Metabolites identified in Bacteroides fragilis ATCC 25285 cells cultured anaerobically with 13C-inulin

Bacteroides fragilis, a common gut anaerobe, was grown for 24 hours with uniformly 13C-labelled inulin, a fructose polymer from dietary fibre. Cells were washed and extracted for polar metabolites and polyamines. The study used the 13C label to trace how carbon from fibre reaches polyamines such as putrescine and spermidine. It found that spermidine was made mainly by a route from arginine through agmatine, rather than by the textbook spermidine synthase route from putrescine. This page lists compounds identified by matching fragment spectra to libraries, not measured amounts or label enrichment.

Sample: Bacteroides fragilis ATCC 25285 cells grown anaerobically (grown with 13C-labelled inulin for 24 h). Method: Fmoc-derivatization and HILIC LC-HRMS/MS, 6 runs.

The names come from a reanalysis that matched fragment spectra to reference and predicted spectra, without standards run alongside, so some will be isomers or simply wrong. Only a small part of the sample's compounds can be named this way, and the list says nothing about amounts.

Choline: identified in 6 of 6 runs; Urocanic acid: identified in 6 of 6 runs; Methionine: identified in 5 of 6 runs; 4-Guanidinobutanoic acid: identified in 3 of 6 runs; 5'-Methylthioadenosine: identified in 3 of 6 runs; Arginine: identified in 3 of 6 runs; Argininosuccinic acid: identified in 3 of 6 runs; Aspartic acid: identified in 3 of 6 runs; Citric acid: identified in 3 of 6 runs; Citrulline: identified in 3 of 6 runs; Cyclo(Trp-Pro): identified in 3 of 6 runs; cyclo(Tyr-Pro): identified in 3 of 6 runs; Glutamic acid: identified in 3 of 6 runs; Glycyl-phenylalanine: identified in 3 of 6 runs; Histamine: identified in 3 of 6 runs; Histidine: identified in 3 of 6 runs; Indolelactic acid: identified in 3 of 6 runs; N-Acetylputrescine: identified in 3 of 6 runs; N-Methyllysine: identified in 3 of 6 runs; N-Monomethylarginine: identified in 3 of 6 runs; N6,N6,N6-Trimethyllysine: identified in 3 of 6 runs; Phosphocholine: identified in 3 of 6 runs.
Pro-Val: identified in 3 of 6 runs; Proline: identified in 3 of 6 runs; S-Adenosylhomocysteine: identified in 3 of 6 runs; S-Adenosylmethionine: identified in 3 of 6 runs; Tryptophan: identified in 3 of 6 runs; Tyrosine: identified in 3 of 6 runs; Tyrosyl-proline: identified in 3 of 6 runs; Uracil: identified in 3 of 6 runs; Adenosine: identified in 2 of 6 runs; N-Lactoyl-phenylalanine: identified in 2 of 6 runs; Nicotinamide riboside: identified in 2 of 6 runs; Phenylalanine: identified in 2 of 6 runs.

Several matches belong to pathways around polyamine synthesis: arginine, citrulline, argininosuccinic acid, 4-guanidinobutanoic acid and N-acetylputrescine on one side, and the methyl-cycle compounds S-adenosylmethionine, S-adenosylhomocysteine and 5'-methylthioadenosine on the other. 5'-Methylthioadenosine is the by-product released when an aminopropyl group is transferred from decarboxylated S-adenosylmethionine to make spermidine. Some peptides and amino acids may partly come from the peptone-rich growth medium despite washing.